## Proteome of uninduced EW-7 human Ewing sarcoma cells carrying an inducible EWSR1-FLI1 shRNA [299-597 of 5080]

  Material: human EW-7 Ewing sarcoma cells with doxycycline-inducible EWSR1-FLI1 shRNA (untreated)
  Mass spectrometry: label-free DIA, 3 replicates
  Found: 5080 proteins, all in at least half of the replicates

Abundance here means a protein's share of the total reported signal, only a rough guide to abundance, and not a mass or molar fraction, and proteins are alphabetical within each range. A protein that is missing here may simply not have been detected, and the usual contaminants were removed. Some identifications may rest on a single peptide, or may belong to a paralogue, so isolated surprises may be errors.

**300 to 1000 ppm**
ABCE1; ACTR2; ACTR3; ADAR; ADH5; AHSA1; AK2; AKAP9; ALDH9A1; ALYREF; ANP32B; ANP32E; AP2A1; APEX1; ARHGDIA; ATM; ATP1A1; ATP2A2; ATP5F1C.
ATP6V1A; ATXN10; BASP1; BLOC1S6; BTF3; BUB3; BZW2; CACYBP; CALM1; CAP1; CAPRIN1; CAPZA1; CAPZB; CAT; CBR1; CCAR2; CDC42; CDK1; CHD4.
CHD6; CHRD; COPA; COPB1; COPB2; CSDE1; CSRP1; CTNNA1; CTPS1; CYB5R3; CYC1; CYRIB; DBN1; DDOST; DDX1; DDX39B; DDX46; DDX6; DGAT1.
DNAJB1; DNM1L; ECHS1; EEF1A1; EEF1A2; EEF1B2; EIF2S1; EIF2S2; EIF3D; EIF3E; EIF3G; EIF3I; EIF3L; EIF4A3; EIF4B; ELAVL1; ELP3; EPB41; EZR.
FBL; FEN1; FUS; FYN; G3BP1; GDI1; GFM1; GLO1; GLRX3; GMPS; GNB1; GOT2; GSR; GTF3C4; H3C15; HADH; HCFC1; HDLBP; HMGB1.
HMGB3; HNRNPA0; HNRNPA3; HNRNPH3; HNRNPUL1; HNRNPUL2; HSP90AB2P; HTATSF1; HYOU1; IARS2; IDH2; IGF2R; IMMT; IMPDH2; IPO7; ISYNA1; KARS1; KHDRBS1; KIF5B.
KPNA2; LAP3; LCP1; LETM1; LMAN1; LMNB2; LONP1; LRRC59; LRRFIP2; LTA4H; MACROH2A1; MAGEE1; MAT2A; MIF; MINPP1; MKI67; MMS22L; MSH6; MTDH.
MYH10; NAA15; NARS1; NES; NME1; NNT; NOP56; NPEPPS; NRDC; NSUN2; NUDC; NUDT5; NUMA1; OSBPL2; OSGEP; OTUD6B; PABPC1; PAPSS1; PDCD6IP.
PDHB; PDLIM5; PFAS; PFKL; PFKM; PGLS; PGM1; PGM2; PGM2L1; PLCB4; PPIB; PREX1; PRKCB; PRPF19; PSMA1; PSMA2; PSMA6; PSMB1; PSMC1.
PSMC2; PSMC3; PSMC4; PSMC5; PSMC6; PSMD1; PSMD13; PSMD2; PSMD3; PSMD8; PSME1; PSME2; PSPC1; PTMA; PYGB; RAB7A; RANBP1; RARS1; RBBP4.
RBM14; RBM46; RCC1; RHOT1; RNPEP; RPA1; RPL10; RPL10A; RPL11; RPL13A; RPL17; RPL18A; RPL19; RPL21; RPL22; RPL24; RPL28; RPL31; RPL32.
RPL36; RPLP0; RPLP2; RPN2; RPS10; RPS25; RRM1; RSL1D1; RTCB; RTN4; RUVBL1; RUVBL2; SAR1A; SCEL; SDHA; SEC31A; SELENBP1; SEPTIN9; SERPINH1.
SET; SF1; SF3A1; SF3B2; SLC12A2; SLC25A3; SLC25A5; SLC3A2; SMC1A; SND1; SNRPA; SNRPD2; SNRPD3; SNRPE; SNX5; SPTBN1; SRM; SRRM2; SRRT.
SRSF3; SRSF7; SSRP1; STAU1; STMN1; SUGT1; SUPT6H; SYNE2; TAGLN2; TALDO1; TARDBP; TARS1; TBL3; THRAP3; TNPO1; TOP1; TPM1; TPR; TRA2B.
TRIM25; TRIM4; TSN; TTN; TUBA8; TUBB2A; TUBB4B; TUBB6; TUBB8; UAP1; UBA2; UBAP2L; UBE2K; UBE2N; UBR4; UGDH; UGGT1; UPF1; UQCRC1.
UQCRC2; USO1; USP14; USP7; UTRN; VAT1; VDAC3; VPS13A; VPS35; XRN2; YBX3; YWHAG; YWHAH; ZYX.